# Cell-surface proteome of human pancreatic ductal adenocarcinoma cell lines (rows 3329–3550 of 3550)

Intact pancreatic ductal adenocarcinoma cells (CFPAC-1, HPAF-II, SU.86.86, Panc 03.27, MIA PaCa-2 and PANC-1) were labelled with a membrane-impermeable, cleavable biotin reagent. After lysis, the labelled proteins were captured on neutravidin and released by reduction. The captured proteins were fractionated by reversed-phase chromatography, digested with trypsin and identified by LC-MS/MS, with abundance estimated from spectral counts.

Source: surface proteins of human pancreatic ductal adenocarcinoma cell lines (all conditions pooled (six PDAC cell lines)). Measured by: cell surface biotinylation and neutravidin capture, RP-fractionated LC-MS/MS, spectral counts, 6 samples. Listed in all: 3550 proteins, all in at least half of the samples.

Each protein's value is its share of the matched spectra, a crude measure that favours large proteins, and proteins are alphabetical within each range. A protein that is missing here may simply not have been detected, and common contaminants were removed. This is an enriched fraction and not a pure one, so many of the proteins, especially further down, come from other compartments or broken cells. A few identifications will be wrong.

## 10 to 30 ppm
Gene name	Accession	Protein name	Annotated in
AKAP13	Q12802	A-kinase anchor protein 13	cytoplasm and cytosol
AMFR	Q9UKV5	E3 ubiquitin-protein ligase AMFR	endoplasmic reticulum
AMPD2	Q01433	AMP deaminase 2	
ARHGAP35	Q9NRY4	Rho GTPase-activating protein 35	cytoplasm and cytoskeleton
CASC3	O15234	Protein CASC3	cytoplasm and perinuclear region
CCDC102A	Q96A19	Coiled-coil domain-containing protein 102A	
CCDC85C	A6NKD9	Coiled-coil domain-containing protein 85C	cell junction and tight junction
CHMP4A	Q9BY43	Charged multivesicular body protein 4a	cytoplasmic vesicle membrane and late endosome membrane
CLPX	O76031	ATP-dependent clpX-like chaperone, mitochondrial	mitochondrion
CNPY4	Q8N129	Protein canopy homolog 4	secreted
COG4	Q9H9E3	Conserved oligomeric Golgi complex subunit 4	cytoplasm and cytosol
DNAJC1	Q96KC8	DnaJ homolog subfamily C member 1	endoplasmic reticulum and nucleus
EIF2B4	Q9UI10	Translation initiation factor eIF2B subunit delta	cytoplasm and cytosol
FUCA2	Q9BTY2	Plasma alpha-L-fucosidase	secreted
GLIPR2	Q9H4G4	Golgi-associated plant pathogenesis-related protein 1	Golgi
HOOK1	Q9UJC3	Protein Hook homolog 1	cytoplasm and cytoskeleton
HSPBP1	Q9NZL4	Hsp70-binding protein 1	
IST1	P53990	IST1 homolog	cytoplasmic vesicle and cytoplasm
KLC4	Q9NSK0	Kinesin light chain 4	cytoplasm and cytoskeleton
LIMS3	P0CW19	LIM and senescent cell antigen-like-containing domain protein 3	cytoplasm
MEPCE	Q7L2J0	7SK snRNA methylphosphate capping enzyme	nucleus
NAIP	B7ZLE8	Isoform of Q13075, Baculoviral IAP repeat-containing protein 1	
NSMCE1	Q8WV22	Non-structural maintenance of chromosomes element 1 homolog	nucleus and chromosome
NUDT8	Q8WV74	Mitochondrial coenzyme A diphosphatase NUDT8	mitochondrion
NUP58	Q9BVL2	Nucleoporin p58/p45	nucleus and nuclear pore complex
ORMDL2	Q53FV1	ORM1-like protein 2	endoplasmic reticulum
PDCD10	Q9BUL8	Programmed cell death protein 10	cytoplasm and Golgi
PDXDC1	Q6P996	Pyridoxal-dependent decarboxylase domain-containing protein 1	
PHC2	Q8IXK0	Polyhomeotic-like protein 2	nucleus
PITHD1	Q9GZP4	PITH domain-containing protein 1	cytoplasm
PRORP	O15091	Mitochondrial ribonuclease P catalytic subunit	mitochondrion
PTK2	Q05397	Focal adhesion kinase 1	cell junction and focal adhesion
RAB3GAP1	Q15042	Rab3 GTPase-activating protein catalytic subunit	cytoplasm and endoplasmic reticulum
RAB9A	P51151	Ras-related protein Rab-9A	cell membrane and endoplasmic reticulum
RBM26	Q5T8P6	RNA-binding protein 26	
RMND1	Q9NWS8	Required for meiotic nuclear division protein 1 homolog	mitochondrion
RXRA	P19793	Retinoic acid receptor RXR-alpha	nucleus and cytoplasm
SCIN	Q9Y6U3	Scinderin	cytoplasm and cytoskeleton
SINHCAF	Q9NP50	SIN3-HDAC complex-associated factor	nucleus
SLC12A7	Q9Y666	Solute carrier family 12 member 7	cell membrane
SNRPA	P09012	U1 small nuclear ribonucleoprotein A	nucleus
SPOCK2	Q92563	Testican-2	secreted and extracellular space
SYAP1	Q96A49	Synapse-associated protein 1	cytoplasm and perinuclear region
TELO2	Q9Y4R8	Telomere length regulation protein TEL2 homolog	cytoplasm and membrane
TLK1	Q9UKI8	Serine/threonine-protein kinase tousled-like 1	nucleus
TUBG1	P23258	Tubulin gamma-1 chain	cytoplasm and cytoskeleton
UQCRH	P07919	Cytochrome b-c1 complex subunit 6, mitochondrial	mitochondrion
URI1	O94763	Unconventional prefoldin RPB5 interactor 1	nucleus and cytoplasm
UTP25	Q68CQ4	U3 small nucleolar RNA-associated protein 25 homolog	nucleus and nucleolus
VMA12	Q8N511	Vacuolar ATPase assembly protein VMA12	cytoplasmic vesicle and copi-coated vesicle membrane
WDR36	Q8NI36	WD repeat-containing protein 36	nucleus and nucleolus
WRN	Q14191	Bifunctional 3'-5' exonuclease/ATP-dependent helicase WRN	nucleus and nucleolus
ZNF281	Q9Y2X9	Zinc finger protein 281	nucleus
ZNF638	Q14966	Zinc finger protein 638	nucleus
ZNG1F	Q4V339	Zinc-regulated GTPase metalloprotein activator 1F	nucleus
ZRANB2	O95218	Zinc finger Ran-binding domain-containing protein 2	nucleus

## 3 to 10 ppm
Gene	Accession	Protein name	Annotated in
ABI2	Q9NYB9	Abl interactor 2	cytoplasm and nucleus
ALDH3B1	P43353	Aldehyde dehydrogenase family 3 member B1	cell membrane
ALG2	Q9H553	Alpha-1,3/1,6-mannosyltransferase ALG2	endoplasmic reticulum
ANK1	P16157	Ankyrin-1	cytoplasm and cytoskeleton
ANXA10	Q9UJ72	Annexin A10	
APPL1	Q9UKG1	DCC-interacting protein 13-alpha	early endosome membrane and nucleus
AQR	O60306	RNA helicase aquarius	nucleus and nucleoplasm
ARHGAP27	Q6ZUM4	Rho GTPase-activating protein 27	cytoplasm and membrane
ARHGEF2	Q92974	Rho guanine nucleotide exchange factor 2	cytoplasm and cytoskeleton
ARIH2	O95376	E3 ubiquitin-protein ligase ARIH2	nucleus and cytoplasm
ATG9A	Q7Z3C6	Autophagy-related protein 9A	preautophagosomal structure membrane and cytoplasmic vesicle
ATP2A1	O14983	Sarcoplasmic/endoplasmic reticulum calcium ATPase 1	endoplasmic reticulum and sarcoplasmic reticulum membrane
BMS1	Q14692	Ribosome biogenesis protein BMS1 homolog	nucleus and nucleolus
BRD4	O60885	Bromodomain-containing protein 4	nucleus and chromosome
BTBD7	Q9P203	BTB/POZ domain-containing protein 7	nucleus
CACNA1B	Q00975	Voltage-dependent N-type calcium channel subunit alpha-1B	membrane
CBL	P22681	E3 ubiquitin-protein ligase CBL	cytoplasm and cell membrane
CCDC186	Q7Z3E2	Coiled-coil domain-containing protein 186	
CDC123	O75794	Translation initiation factor eIF2 assembly protein	cytoplasm
CDHR2	Q9BYE9	Cadherin-related family member 2	apical cell membrane and cell projection
CELF1	Q92879	CUGBP Elav-like family member 1	nucleus and cytoplasm
CERS6	Q6ZMG9	Ceramide synthase 6	endoplasmic reticulum
CHCHD5	Q9BSY4	Coiled-coil-helix-coiled-coil-helix domain-containing protein 5	mitochondrion
CLMN	Q96JQ2	Calmin	membrane
CLYBL	Q8N0X4	Citramalyl-CoA lyase, mitochondrial	mitochondrion
CNOT1	A5YKK6	CCR4-NOT transcription complex subunit 1	cytoplasm and p-body
COBL	O75128	Protein cordon-bleu	cell membrane and cytoplasm
COG8	Q96MW5	Conserved oligomeric Golgi complex subunit 8	Golgi
COL3A1	P02461	Collagen alpha-1(III) chain	secreted and extracellular space
CREBBP	Q92793	CREB-binding protein	cytoplasm and nucleus
CRYBG3	Q68DQ2	Very large A-kinase anchor protein	
CST6	Q15828	Cystatin-M	secreted
CYP4F2	P78329	Cytochrome P450 4F2	microsome membrane and endoplasmic reticulum
DCTD	P32321	Deoxycytidylate deaminase	
DDX56	Q9NY93	Probable ATP-dependent RNA helicase DDX56	nucleus and nucleolus
DNTT	P04053	DNA nucleotidylexotransferase	nucleus
DTX2	Q86UW9	Probable E3 ubiquitin-protein ligase DTX2	cytoplasm and nucleus
EFL1	Q7Z2Z2	Elongation factor-like GTPase 1	
ELMO3	Q96BJ8	Engulfment and cell motility protein 3	cytoplasm
ENDOD1	O94919	Endonuclease domain-containing 1 protein	secreted
ERAL1	O75616	GTPase Era, mitochondrial	mitochondrion
ERVK3-1	A0A0U1RQS5	Isoform of A0A0U1RQV1, Protein ERVK3-1	
EXOC2	Q96KP1	Exocyst complex component 2	midbody and midbody ring
FAIM	Q9NVQ4	Fas apoptotic inhibitory molecule 1	cytoplasm
FAM120B	Q96EK7	Constitutive coactivator of peroxisome proliferator-activated receptor gamma	nucleus
FBLN1	P23142	Fibulin-1	secreted and extracellular space
FBXO6	Q9NRD1	F-box only protein 6	cytoplasm
FNDC3A	Q9Y2H6	Fibronectin type-III domain-containing protein 3A	Golgi
FRY	Q5TBA9	Protein furry homolog	cytoplasm and cytoskeleton
FTH1	P02794	Ferritin heavy chain	cytoplasm and lysosome
FUT11	Q495W5	GDP-fucose protein O-fucosyltransferase 4	endoplasmic reticulum
GEMIN5	Q8TEQ6	Gem-associated protein 5	nucleus and nucleoplasm
GORASP2	Q9H8Y8	Golgi reassembly-stacking protein 2	Golgi and endoplasmic reticulum
GULP1	Q9UBP9	PTB domain-containing engulfment adapter protein 1	cytoplasm
HEBP2	Q9Y5Z4	Heme-binding protein 2	cytoplasm and mitochondrion
HSF1	Q00613	Heat shock factor protein 1	nucleus and cytoplasm
HYPK	Q9NX55	Huntingtin-interacting protein K	nucleus and cytoplasm
IGF2BP1	Q9NZI8	Insulin-like growth factor 2 mRNA-binding protein 1	nucleus and cytoplasm
IGFN1	Q86VF2	Immunoglobulin-like and fibronectin type III domain-containing protein 1	nucleus and cytoplasm
INIP	Q9NRY2	SOSS complex subunit C	nucleus
IPO13	O94829	Importin-13	cytoplasm and nucleus
KIF23	Q02241	Kinesin-like protein KIF23	nucleus and cytoplasm
KIF3C	O14782	Kinesin-like protein KIF3C	cytoplasm and cytoskeleton
LARP7	Q4G0J3	La-related protein 7	nucleus and nucleoplasm
LIMK2	P53671	LIM domain kinase 2	cytoplasm and cytoskeleton
MAGI1	H7C535	Isoform of Q96QZ7, Membrane-associated guanylate kinase, WW and PDZ domain-containing protein 1	
MAP1B	P46821	Microtubule-associated protein 1B	cytoplasm and cytoskeleton
MAPRE2	Q15555	Microtubule-associated protein RP/EB family member 2	cytoplasm and cytoskeleton
MBP	P02686	Myelin basic protein	myelin membrane and nucleus
MED9	Q9NWA0	Mediator of RNA polymerase II transcription subunit 9	nucleus
MFF	Q9GZY8	Mitochondrial fission factor	mitochondrion and peroxisome
MGAT1	P26572	Alpha-1,3-mannosyl-glycoprotein 2-beta-N-acetylglucosaminyltransferase	Golgi and cytoplasm
MINPP1	Q9UNW1	Multiple inositol polyphosphate phosphatase 1	endoplasmic reticulum and secreted
MMP24OS	A0A0U1RRL7	Protein MMP24OS	
MORF4L2	Q15014	Mortality factor 4-like protein 2	nucleus
MPI	P34949	Mannose-6-phosphate isomerase	cytoplasm
MRM3	Q9HC36	rRNA methyltransferase 3, mitochondrial	mitochondrion
MRPS24	Q96EL2	Small ribosomal subunit protein uS3m	mitochondrion
MSH3	P20585	DNA mismatch repair protein Msh3	
MSRA	Q9UJ68	Mitochondrial peptide methionine sulfoxide reductase	mitochondrion and cytoplasm
MTHFD1L	Q6UB35	Monofunctional C1-tetrahydrofolate synthase, mitochondrial	mitochondrion
MTRES1	Q9P0P8	Mitochondrial transcription rescue factor 1	mitochondrion
MVK	Q03426	Mevalonate kinase	cytoplasm and peroxisome
MYO1D	O94832	Unconventional myosin-Id	cytoplasm and perikaryon
NACC1	Q96RE7	Nucleus accumbens-associated protein 1	nucleus and cytoplasm
NDE1	Q9NXR1	Nuclear distribution protein nudE homolog 1	cytoplasm and cytoskeleton
NDUFAF3	Q9BU61	NADH dehydrogenase [ubiquinone] 1 alpha subcomplex assembly factor 3	nucleus and mitochondrion
NID1	P14543	Nidogen-1	secreted and extracellular space
NOC4L	Q9BVI4	Nucleolar complex protein 4 homolog	nucleus and nucleolus
NOL8	Q76FK4	Nucleolar protein 8	nucleus and nucleolus
OMA1	Q96E52	Metalloendopeptidase OMA1, mitochondrial	mitochondrion
PALS2	Q9NZW5	Protein PALS2	membrane
PANK4	Q9NVE7	4'-phosphopantetheine phosphatase	cytoplasm
PCBD1	P61457	Pterin-4-alpha-carbinolamine dehydratase	cytoplasm and nucleus
PEF1	Q9UBV8	Peflin	cytoplasm and endoplasmic reticulum
PGP	A6NDG6	Glycerol-3-phosphate phosphatase	
PHF1	O43189	PHD finger protein 1	nucleus and cytoplasm
PNKP	Q96T60	Bifunctional polynucleotide phosphatase/kinase	nucleus and chromosome
PPIC	P45877	Peptidyl-prolyl cis-trans isomerase C	cytoplasm
PPP1R2	P41236	Protein phosphatase inhibitor 2	
PRKCD	Q05655	Protein kinase C delta type	cytoplasm and perinuclear region
PRKRIP1	Q9H875	PRKR-interacting protein 1	nucleus and nucleolus
PRPF39	Q86UA1	Pre-mRNA-processing factor 39	nucleus
PRPS2	P11908	Ribose-phosphate pyrophosphokinase 2	
PTGIS	Q16647	Prostacyclin synthase	endoplasmic reticulum
PTPMT1	Q8WUK0	Phosphatidylglycerophosphatase and protein-tyrosine phosphatase 1	mitochondrion
PTPN23	Q9H3S7	Tyrosine-protein phosphatase non-receptor type 23	nucleus and cytoplasm
PUS1	Q9Y606	Pseudouridylate synthase 1 homolog	mitochondrion and nucleus
RAI14	Q9P0K7	Ankycorbin	cytoplasm and cytoskeleton
RBBP9	O75884	Serine hydrolase RBBP9	
RBMXL2	O75526	RNA-binding motif protein, X-linked-like-2	nucleus
RELCH	Q9P260	RAB11-binding protein RELCH	recycling endosome and Golgi
RGPD3	A6NKT7	RanBP2-like and GRIP domain-containing protein 3	
RHBDD1	Q8TEB9	Rhomboid-related protein 4	endoplasmic reticulum and mitochondrion
RIPOR1	Q6ZS17	Rho family-interacting cell polarization regulator 1	cytoplasm and Golgi
RLIG1	Q8N999	RNA ligase 1	
RMDN3	Q96TC7	Regulator of microtubule dynamics protein 3	mitochondrion and cytoplasm
RNASEH2B	Q5TBB1	Ribonuclease H2 subunit B	nucleus
RNF170	Q96K19	E3 ubiquitin-protein ligase RNF170	endoplasmic reticulum
RPUSD2	Q8IZ73	Pseudouridylate synthase RPUSD2	
RTN4RL2	Q86UN3	Reticulon-4 receptor-like 2	cell membrane and membrane raft
SCO1	O75880	Protein SCO1 homolog, mitochondrial	mitochondrion
SDE2	Q6IQ49	Splicing regulator SDE2	nucleus and cytoplasm
SHARPIN	Q9H0F6	Sharpin	cytoplasm and cytosol
SIRT1	Q96EB6	NAD-dependent protein deacetylase sirtuin-1	nucleus and pml body
SIRT2	Q8IXJ6	NAD-dependent protein deacetylase sirtuin-2	nucleus and cytoplasm
SLC2A1	P11166	Solute carrier family 2, facilitated glucose transporter member 1	cell membrane and melanosome
SMAD3	P84022	Mothers against decapentaplegic homolog 3	cytoplasm and nucleus
SMC4	Q9NTJ3	Structural maintenance of chromosomes protein 4	nucleus and cytoplasm
SPAG7	O75391	Sperm-associated antigen 7	nucleus
SPC24	Q8NBT2	Kinetochore protein Spc24	nucleus and chromosome
SPON1	Q9HCB6	Spondin-1	secreted and extracellular space
SRGAP2	O75044	SLIT-ROBO Rho GTPase-activating protein 2	cell membrane and cell projection
SRM	P19623	Spermidine synthase	
SRPK1	Q96SB4	SRSF protein kinase 1	cytoplasm and nucleus
SRR	Q9GZT4	Serine racemase	
STK25	O00506	Serine/threonine-protein kinase 25	cytoplasm and Golgi
STX10	O60499	Syntaxin-10	Golgi
STX8	Q9UNK0	Syntaxin-8	membrane
SUZ12	Q15022	Polycomb protein SUZ12	nucleus
SVIP	Q8NHG7	Small VCP/p97-interacting protein	membrane and smooth endoplasmic reticulum membrane
SYTL1	Q8IYJ3	Synaptotagmin-like protein 1	cell membrane
TASOR2	Q5VWN6	Protein TASOR 2	
TFB2M	Q9H5Q4	Dimethyladenosine transferase 2, mitochondrial	mitochondrion
TGFB1	P01137	Transforming growth factor beta-1 proprotein	secreted and extracellular space
TLK2	Q86UE8	Serine/threonine-protein kinase tousled-like 2	nucleus and nucleoplasm
TMEM245	Q9H330	Transmembrane protein 245	membrane
TMUB1	Q9BVT8	Transmembrane and ubiquitin-like domain-containing protein 1	membrane and postsynaptic cell membrane
TOLLIP	Q9H0E2	Toll-interacting protein	cytoplasm and endosome
TOP2B	H7BZ82	Isoform of Q02880, DNA topoisomerase 2-beta	
TPRN	Q4KMQ1	Taperin	cell projection and stereocilium
TRIP12	Q14669	E3 ubiquitin-protein ligase TRIP12	nucleus and nucleoplasm
TRPM5	Q9NZQ8	Transient receptor potential cation channel subfamily M member 5	cell membrane
TRUB1	Q8WWH5	Pseudouridylate synthase TRUB1	nucleus and cytoplasm
TSC2	P49815	Tuberin	lysosome and cytoplasm
TSC22D4	Q9Y3Q8	TSC22 domain family protein 4	nucleus and cytoplasm
TSR3	Q9UJK0	18S rRNA aminocarboxypropyltransferase	cytoplasm
UQCC1	Q9NVA1	Ubiquinol-cytochrome c reductase complex assembly factor 1	mitochondrion and cytoplasmic vesicle
WDR44	Q5JSH3	WD repeat-containing protein 44	cytoplasm and cytosol
ZDHHC20	Q5W0Z9	Palmitoyltransferase ZDHHC20	Golgi and cell membrane
ZDHHC6	Q9H6R6	Palmitoyltransferase ZDHHC6	endoplasmic reticulum
ZFAND1	Q8TCF1	AN1-type zinc finger protein 1	cytoplasm and stress granule
ZFYVE27	Q5T4F4	Protrudin	recycling endosome membrane and endoplasmic reticulum
ZMYM3	Q14202	Zinc finger MYM-type protein 3	nucleus
ZNF148	Q9UQR1	Zinc finger protein 148	nucleus
ZNF516	Q92618	Zinc finger protein 516	nucleus